== Homo sapiens VPS13C (Intermembrane lipid transfer protein VPS13C) (entries 1 to 291 of 873) ==

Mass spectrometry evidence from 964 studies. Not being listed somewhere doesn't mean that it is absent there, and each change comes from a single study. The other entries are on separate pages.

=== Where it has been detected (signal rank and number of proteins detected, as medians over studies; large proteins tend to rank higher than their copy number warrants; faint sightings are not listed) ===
• OCI-Ly1 cells	no. 99 of 7900 (1 study)
• pleura	no. 95 of 5500 (1 study)
• THP-1 macrophages (Homo sapiens with Vaccinia virus)	no. 120 of 7200 (1 study)
• NALM-6 cells	no. 150 of 8100 (1 study)
• synovial membrane	no. 140 of 7000 (1 study)
• renal proximal tubular epithelial cells	no. 180 of 7500 (1 study)
• renal proximal tubular epithelial cells (Homo sapiens with BK polyomavirus)	no. 180 of 7500 (1 study)
• cervical squamous cell carcinoma cells	no. 170 of 6300 (1 study)
• TEX cells	no. 190 of 6800 (1 study)
• KBM-7 cells	no. 210 of 7500 (1 study)
• JJN-3 cells	no. 230 of 8400 (1 study)
• RC-K8 cells	no. 230 of 7800 (1 study)
• K029A cells	no. 210 of 6600 (1 study)
• ovarian clear cell carcinoma cells	no. 220 of 6100 (1 study)
• A549-hACE2 cells	no. 240 of 6700 (1 study)
• A549-hACE2 cells (Homo sapiens with Severe acute respiratory syndrome coronavirus 2)	no. 250 of 6700 (1 study)
• iPSC-derived retinal pigment epithelium	no. 270 of 7600 (1 study)
• retinal pigment epithelium	no. 270 of 7100 (1 study)
• NCI-H929 cells	no. 300 of 8500 (1 study)
• A549 cells (Homo sapiens with Simian adenovirus Y25 with Severe acute respiratory syndrome coronavirus 2)	no. 300 of 6400 (1 study)
• prefrontal cortex	no. 360 of 8500 (1 study)
• kidney tubular epithelial cells	no. 390 of 9200 (1 study)
• oocytes	no. 190 of 1900 (1 study)
• HFFF2 cells	no. 350 of 6700 (1 study)
• urothelial cells	no. 380 of 7500 (1 study)
• urothelial cells (Homo sapiens with BK polyomavirus)	no. 390 of 7500 (1 study)
• COR-L24 cells	no. 420 of 8500 (1 study)
• GSC456 glioblastoma stem cells	no. 390 of 7000 (1 study)
• placenta barrier model	no. 410 of 7000 (1 study)
• OCI-AML3 cells	no. 390 of 5100 (2 studies, 51 to 720)
• kidney cortex	no. 430 of 6200 (1 study)
• OPM-2 cells	no. 490 of 8100 (1 study)
• MRC-5 cells	no. 430 of 5900 (1 study)
• MEL202 R625G-DEG cells	no. 510 of 7900 (1 study)
• osteoblasts	no. 480 of 7100 (1 study)
• cardiac organoids	no. 460 of 6600 (1 study)
• tumor	no. 450 of 6200 (1 study)
• A549-ACE2 cells	no. 440 of 6000 (2 studies, 330 to 560)
• A549-ACE2 cells (Homo sapiens with Severe acute respiratory syndrome coronavirus 2)	no. 450 of 6000 (2 studies, 310 to 580)
• adipose tissue mast cells	no. 320 of 3000 (1 study)
• mesangial cells	no. 490 of 6800 (1 study)
• skin mast cells	no. 320 of 2900 (1 study)
• D283 Med cells	no. 590 of 9600 (1 study)
• fibroblasts (Homo sapiens with Murine respirovirus)	no. 530 of 7300 (1 study)
• BT-20 cells	no. 560 of 8100 (1 study)
• MRC-5 cells (Homo sapiens with Simian adenovirus Y25 with Severe acute respiratory syndrome coronavirus 2)	no. 480 of 5900 (1 study)
• pancreatic neuroendocrine neoplasm	no. 520 of 7000 (1 study)
• MDA-MB-231-LM2 cells	no. 490 of 5600 (1 study)
• testis	no. 500 of 5700 (1 study)
• iPSC-derived neuronal cells	no. 600 of 7600 (1 study)
• head and neck squamous cell carcinoma tumor	no. 690 of 9200 (1 study)
• blood serum	no. 270 of 1300 (1 study)
• HFFF2 cells (Homo sapiens with Human betaherpesvirus 5)	no. 600 of 6800 (1 study)
• ML-2 cells	no. 560 of 5800 (1 study)
• skin-derived mast cells	no. 480 of 4100 (1 study)
• endothelial cells	no. 500 of 4300 (1 study)
• iPSC-derived cardioids	no. 510 of 4600 (1 study)
• peripheral blood mononuclear cells	no. 590 of 5900 (5 studies, 50 to 2400)
• A549-ACE2 cells (Homo sapiens with Severe acute respiratory syndrome-related coronavirus)	no. 580 of 5700 (1 study)
• craniopharyngioma	no. 460 of 3600 (1 study)
• TT cells	no. 710 of 8100 (1 study)
• iPSC-derived neural cells	no. 720 of 8300 (1 study)
• B cells	no. 530 of 4400 (2 studies, 34 to 1000)
• iris	no. 420 of 2800 (1 study)
• T2 cells	no. 560 of 4700 (1 study)
• small airway	no. 420 of 2600 (1 study)
• ME-1 cells	no. 620 of 5800 (1 study)
• A-498 cells	no. 710 of 7400 (1 study)
• LP-1 cells	no. 750 of 8100 (1 study)
• iPSC-derived cortical neurons	no. 570 of 4600 (1 study)
• memory T cells	no. 620 of 5500 (1 study)
• kidney tubulointerstitium	no. 700 of 6800 (1 study)
• KM12L4a cells	no. 640 of 5600 (1 study)
• thyroid	no. 380 of 1900 (1 study)
• naive T cells	no. 640 of 5400 (1 study)
• valve interstitial cells	no. 760 of 7600 (1 study)
• NCI-H1568 cells	no. 750 of 7200 (1 study)
• CD4+CCR6+ T cells	no. 630 of 5000 (1 study)
• MCF7 and T47D cells	no. 770 of 7400 (1 study)
• lymph node	no. 400 of 2000 (1 study)
• heart left ventricle	no. 680 of 5500 (3 studies, 580 to 1500)
• Huh7 xenograft tumor (Homo sapiens with Mus musculus)	no. 620 of 4400 (1 study)
• CD34+ hematopoietic stem/progenitor cells	no. 780 of 7000 (1 study)
• CCRF-CEM cells	no. 570 of 3600 (1 study)
• meningioma	no. 440 of 2100 (1 study)
• nasal mucosa	no. 610 of 4000 (1 study)
• RS4;11 cells	no. 740 of 5800 (1 study)
• cancer-associated fibroblasts	no. 790 of 6700 (2 studies, 740 to 850)
• perirhinal cortex	no. 690 of 4900 (1 study)
• giant cell tumor of bone cells	no. 830 of 7000 (1 study)
• Ewing sarcoma cells	no. 850 of 7300 (1 study)
• osteosarcoma cells	no. 860 of 7100 (1 study)
• HFFF-TERT fibroblasts (Homo sapiens with human cytomegalovirus)	no. 780 of 5800 (1 study)
• LS180 cells	no. 1100 of 11000 (1 study)
• A549 cells (Homo sapiens with Influenza B virus)	no. 800 of 5300 (1 study)
• Mono-Mac-6 cells	no. 860 of 6000 (1 study)
• GP2d cells	no. 880 of 6200 (1 study)
• HFFF-TERT fibroblasts	no. 940 of 6900 (2 studies, 470 to 1400)
• HFFF-TERT fibroblasts (Homo sapiens with Human betaherpesvirus 5)	no. 950 of 7000 (2 studies, 790 to 1100)
• liver sinusoidal endothelial cells	no. 950 of 6800 (1 study)
• 1BR3-hTERT cells	no. 990 of 7400 (1 study)
• AML blasts	no. 890 of 5800 (2 studies, 750 to 1000)
• SET-2 cells	no. 900 of 5900 (1 study)
• tonsil	no. 840 of 5000 (1 study)
• lung microvascular endothelial cells	no. 800 of 4600 (1 study)
• LS1034 cells	no. 1100 of 7900 (1 study)
• fibroblasts (Homo sapiens with human cytomegalovirus)	no. 980 of 6600 (1 study)
• honeycomb cyst airway	no. 720 of 3500 (1 study)
• U937 cells	no. 950 of 6100 (4 studies, 220 to 1100)
• GAMG cells	no. 1000 of 7000 (2 studies, 630 to 1400)
• fibroblasts	no. 1000 of 7300 (3 studies, 510 to 4800)
• HEK293T cells (Homo sapiens with Severe acute respiratory syndrome coronavirus 2)	no. 900 of 5200 (1 study)
• Calu-3 cells (Homo sapiens with Severe acute respiratory syndrome coronavirus 2)	no. 1100 of 7400 (4 studies, 200 to 2700)
• lentoid bodies	no. 1200 of 8700 (1 study)
• HEL92.1.7 cells	no. 960 of 5800 (1 study)
• SEM cells	no. 1200 of 8100 (1 study)
• Caco-2 cells (Homo sapiens with Severe acute respiratory syndrome coronavirus 2)	no. 1000 of 6300 (2 studies, 680 to 1400)
• HFFF-TERT fibroblasts (Homo sapiens with Vaccinia virus)	no. 1100 of 6900 (2 studies, 520 to 1600)
• PL-21 cells	no. 980 of 5700 (1 study)
• hepatocyte-like cells	no. 740 of 3300 (1 study)
• UPMM2 cells	no. 720 of 3000 (1 study)
• MM6 cells	no. 1000 of 5900 (1 study)
• diffuse intrinsic pontine glioma cells	no. 760 of 3300 (1 study)
• Caco-2 cells	no. 1000 of 6000 (4 studies, 580 to 1900)
• cultured breast cell line	no. 1100 of 6900 (1 study)
• hepatic stellate cells	no. 1100 of 6400 (1 study)
• EOL-1 cells	no. 1000 of 5900 (1 study)
• HCCLM3 cells	no. 1000 of 5800 (1 study)
• organotypic epidermis	no. 1100 of 6700 (1 study)
• bronchoalveolar lavage fluid	no. 920 of 4600 (1 study)
• macrophages	no. 830 of 3600 (2 studies, 330 to 1300)
• OCI-AML5 cells	no. 1100 of 5900 (1 study)
• iPSC-derived microglia	no. 1100 of 6500 (3 studies, 430 to 1500)
• Ishikawa cells	no. 1000 of 5400 (2 studies, 710 to 1400)
• Kasumi-1 cells	no. 1000 of 5000 (2 studies, 940 to 1100)
• TIG-3 cells	no. 1200 of 6700 (1 study)
• SIG-M5 cells	no. 1100 of 5800 (1 study)
• BT40 cells	no. 980 of 4600 (1 study)
• white matter	no. 800 of 3100 (4 studies, 290 to 1900)
• SW1463 cells	no. 1300 of 8600 (1 study)
• SK-BR-3 cells	no. 1100 of 5700 (2 studies, 420 to 1800)
• platelets	no. 860 of 3500 (5 studies, 310 to 2400)
• IGROV1 cells	no. 1000 of 5200 (1 study)
• Hs 578T cells	no. 1100 of 5600 (2 studies, 890 to 1300)
• pelvis bone marrow	no. 1100 of 5500 (1 study)
• OCI-AML2 cells	no. 1100 of 6100 (1 study)
• SUM159PT cells	no. 1100 of 6000 (4 studies, 230 to 3400)
• blood platelets	no. 750 of 2600 (4 studies, 52 to 1200)
• A549 cells (Homo sapiens with Influenza A virus)	no. 1200 of 7100 (4 studies, 820 to 1600)
• T47D cells	no. 1100 of 5600 (5 studies, 370 to 3300)
• CA1 region of hippocampus	no. 1100 of 5300 (1 study)
• bone marrow mesenchymal stem cells	no. 1100 of 5500 (2 studies, 780 to 1400)
• intestine	no. 760 of 2600 (1 study)
• mesenchymal stem cells	no. 1200 of 6900 (2 studies, 490 to 2000)
• UPMM3 cells	no. 860 of 3200 (1 study)
• bladder cancer cell lines	no. 1100 of 4900 (1 study)
• nasal epithelium ALI culture	no. 1000 of 4300 (1 study)
• HT-1080 cells	no. 1400 of 8500 (2 studies, 1300 to 1500)
• MDA-MB-468 cells	no. 1300 of 6700 (3 studies, 480 to 1800)
• monocytes (Homo sapiens with Zika virus)	no. 820 of 2800 (1 study)
• vertebra bone marrow	no. 1100 of 5400 (1 study)
• skull bone marrow	no. 1000 of 4300 (1 study)
• SD-1 cells	no. 1200 of 5700 (1 study)
• KG-1a cells	no. 1200 of 6000 (1 study)
• UPMD2 cells	no. 870 of 3200 (1 study)
• PEER cells	no. 900 of 3400 (1 study)
• pancreatic stroma	no. 1100 of 5300 (1 study)
• synovial fibroblasts	no. 1200 of 6000 (1 study)
• LM2 cells	no. 1300 of 7400 (1 study)
• CaOV3 cells	no. 1100 of 5000 (1 study)
• entorhinal cortex	no. 1100 of 4800 (1 study)
• peripheral blood leukemia cells	no. 1200 of 5600 (3 studies, 1100 to 1400)
• RT-112 cells	no. 800 of 2600 (1 study)
• paraganglioma	no. 930 of 3500 (1 study)
• cultured cancer cells	no. 1400 of 8300 (1 study)
• NB1 cells	no. 1500 of 8300 (2 studies, 320 to 2600)
• THP-1 cells (Homo sapiens with Semliki Forest virus)	no. 1100 of 4900 (1 study)
• A549 cells (Homo sapiens with Severe acute respiratory syndrome coronavirus 2)	no. 1200 of 6000 (2 studies, 630 to 1800)
• exocrine pancreas parenchyma	no. 1200 of 5900 (1 study)
• CD3+ T cells	no. 890 of 3100 (1 study)
• BT-549 cells	no. 1300 of 7000 (3 studies, 1100 to 1700)
• 1321N1 cells	no. 1700 of 11000 (1 study)
• lymphoblastoid cells	no. 980 of 3600 (2 studies, 390 to 1600)
• pancreatic islets	no. 1100 of 4700 (3 studies, 920 to 1400)
• proximal tubular epithelial cells	no. 1300 of 6400 (1 study)
• pelvis	no. 1200 of 5400 (1 study)
• peripheral blood leukocytes	no. 1000 of 4100 (1 study)
• CD4+ T cells	no. 1400 of 7700 (3 studies, 1300 to 1800)
• nasal epithelium ALI culture (Homo sapiens with Severe acute respiratory syndrome coronavirus 2)	no. 1100 of 4300 (1 study)
• Burkitt lymphoma tumor	no. 1200 of 4900 (1 study)
• aortic endothelial cells	no. 1300 of 6100 (2 studies, 800 to 1800)
• A549 cells	no. 1400 of 6500 (23 studies, middle half 980 to 2200)
• iPSC-derived endothelial cells	no. 1400 of 6700 (1 study)
• high-grade glioma	no. 1100 of 4600 (1 study)
• U2OS cells	no. 1400 of 6500 (14 studies, middle half 1100 to 2300)
• UT-7 cells	no. 1300 of 5900 (1 study)
• right atrium	no. 1200 of 5200 (2 studies, 950 to 1500)
• bone marrow plasma cells	no. 1200 of 4900 (2 studies, 360 to 2000)
• brain organoids (Homo sapiens with Oropouche virus)	no. 1200 of 5200 (1 study)
• iPSC-derived astrocytes (Homo sapiens with JC polyomavirus)	no. 1500 of 7600 (1 study)
• colorectal cancer organoids	no. 1300 of 6200 (3 studies, 1000 to 1600)
• naive B cells	no. 980 of 3300 (2 studies, 730 to 1200)
• pancreatic tumor epithelium	no. 960 of 3200 (1 study)
• SNU-C5 cells (Homo sapiens with Escherichia coli)	no. 1600 of 9100 (1 study)
• chronic lymphocytic leukemia cells	no. 1100 of 3800 (3 studies, 1000 to 1900)
• midbrain organoids	no. 1400 of 6300 (1 study)
• left atrium	no. 1300 of 5300 (1 study)
• skeletal muscle myotubes	no. 1000 of 3400 (2 studies, 530 to 1500)
• intermediate monocytes	no. 1100 of 4100 (1 study)
• embryoid bodies	no. 1500 of 7200 (1 study)
• carotid atherosclerotic plaque	no. 1200 of 4400 (1 study)
• sperm	no. 1100 of 4000 (5 studies, 290 to 2600)
• monocyte-derived macrophages	no. 1200 of 5000 (8 studies, middle half 590 to 1800)
• iPSC-derived macrophages	no. 1200 of 4500 (4 studies, 560 to 1800)
• MOLT-4 cells	no. 1300 of 5600 (2 studies, 1300 to 1400)
• ovarian carcinoma	no. 1200 of 4400 (1 study)
• SK-OV-3 cells	no. 1300 of 4800 (3 studies, 1000 to 1500)
• foreskin fibroblasts	no. 1300 of 5100 (2 studies, 570 to 2000)
• myoblasts (Homo sapiens with Zika virus)	no. 1000 of 3300 (1 study)
• bone marrow mesenchymal stromal cells	no. 1400 of 5800 (1 study)
• U1 cells (Homo sapiens with Human immunodeficiency virus 1)	no. 1500 of 6400 (1 study)
• LOUCY cells	no. 1100 of 3600 (1 study)
• pericytes	no. 1500 of 6500 (1 study)
• vertebra	no. 1400 of 5700 (1 study)
• embryonic stem cells	no. 1800 of 9300 (2 studies, 1400 to 2200)
• lung tumor	no. 1300 of 4700 (5 studies, 220 to 2100)
• peripheral blood AML blasts	no. 1400 of 5500 (1 study)
• visceral adipose tissue	no. 910 of 2400 (2 studies, 880 to 940)
• induced neurons	no. 1600 of 7600 (3 studies, 1300 to 2100)
• blood	no. 1100 of 3400 (1 study)
• monocyte-derived mature dendritic cells (Homo sapiens with Human alphaherpesvirus 1)	no. 1200 of 3900 (1 study)
• adipocytes	no. 1200 of 3700 (2 studies, 1100 to 1200)
• ARPE-19 cells	no. 1600 of 6600 (2 studies, 550 to 2600)
• cardiac endothelial cells	no. 1800 of 8400 (1 study)
• SaOS-2 cells	no. 1400 of 5400 (2 studies, 900 to 1900)
• colon organoids	no. 1400 of 5400 (2 studies, 250 to 2600)
• THP-1 cells	no. 1400 of 5100 (15 studies, middle half 1100 to 2000)
• hTERT RPE-1 cells	no. 1600 of 7100 (3 studies, 370 to 1800)
• SNU-C5 cells	no. 1700 of 8000 (1 study)
• VCaP cells	no. 1500 of 6300 (2 studies, 870 to 2200)
• THP-1 macrophages	no. 1400 of 5200 (6 studies, 96 to 2700)
• kidney organoids	no. 1300 of 4200 (1 study)
• blood outgrowth endothelial cells	no. 1800 of 8300 (1 study)
• intestinal epithelial cell monolayers	no. 1400 of 5500 (1 study)
• gingival fibroblasts (Homo sapiens with Human alphaherpesvirus 1)	no. 1400 of 5200 (1 study)
• breast	no. 1500 of 5900 (3 studies, 560 to 2000)
• myoblasts	no. 1100 of 3400 (1 study)
• WM239A cells	no. 1700 of 7200 (1 study)
• HMy2.C1R cells	no. 1700 of 7700 (1 study)
• SK-HEP-1 cells	no. 1200 of 3600 (1 study)
• liver spheroids	no. 1500 of 5900 (1 study)
• cerebral cortex	no. 1500 of 5500 (5 studies, 430 to 2100)
• Jurkat cells	no. 1600 of 6200 (17 studies, middle half 890 to 1800)
• lung endothelial cells	no. 1800 of 8500 (1 study)
• pancreatic duct-like organoids	no. 1400 of 5200 (2 studies, 1400 to 1500)
• conventional CD4+ T cells	no. 1100 of 3000 (1 study)
• skull	no. 1300 of 4200 (2 studies, 1200 to 1400)
• SKM-1 cells	no. 1600 of 6000 (1 study)
• patient-derived tumoroids	no. 1600 of 6600 (1 study)
• ES-2 cells	no. 1400 of 4800 (1 study)
• hepatic progenitor cells	no. 1200 of 3400 (1 study)
• CD34+ bone marrow cells	no. 1300 of 4100 (1 study)
• premotor cortex	no. 1200 of 3700 (1 study)
• tumor interstitial fluid	no. 960 of 2200 (1 study)
• skin	no. 1300 of 3700 (7 studies, 410 to 2500)
• enteroids	no. 1600 of 6300 (1 study)
• liver endothelial cells	no. 1900 of 8400 (1 study)
• thyroid gland	no. 1300 of 4100 (2 studies, 910 to 1700)
• SCC13 cells	no. 1400 of 4400 (1 study)
• MOLM-13 cells	no. 1800 of 7600 (2 studies, 1100 to 2600)
• regulatory T cells	no. 1200 of 3100 (1 study)
• dermal lymphatic endothelial cells	no. 1400 of 4600 (1 study)
• HEL cells	no. 1600 of 5500 (1 study)
• brain endothelial cells	no. 1900 of 8500 (1 study)
• lung	no. 1500 of 4700 (7 studies, 320 to 2500)
• myospheres	no. 1100 of 2500 (1 study)
• T24 cells	no. 1900 of 7700 (2 studies, 1400 to 2300)
• meninges	no. 1100 of 2800 (2 studies, 650 to 1600)
• U-87 MG cells	no. 1500 of 5200 (4 studies, 970 to 2800)
• pericytes (Homo sapiens with Human immunodeficiency virus 1 with Severe acute respiratory syndrome coronavirus 2)	no. 1700 of 6500 (1 study)
• A673 cells	no. 1600 of 5900 (2 studies, 1600 to 1700)
• JeKo-1 cells	no. 1600 of 5500 (1 study)
• pancreatic tumor	no. 1500 of 5100 (4 studies, 410 to 1800)
• cortical organoids	no. 1500 of 4900 (3 studies, 780 to 2200)
• kidney endothelial cells	no. 2000 of 8500 (1 study)
• differentiated neural progenitor cells	no. 1700 of 5900 (1 study)
• Calu-3 cells	no. 1900 of 7400 (2 studies, 1200 to 2600)
• interventricular septum	no. 1600 of 5400 (1 study)
• NIH:OVCAR-3 cells	no. 1500 of 4900 (1 study)
• A375R cells	no. 1600 of 5600 (1 study)
• 3D bone model	no. 1300 of 3300 (1 study)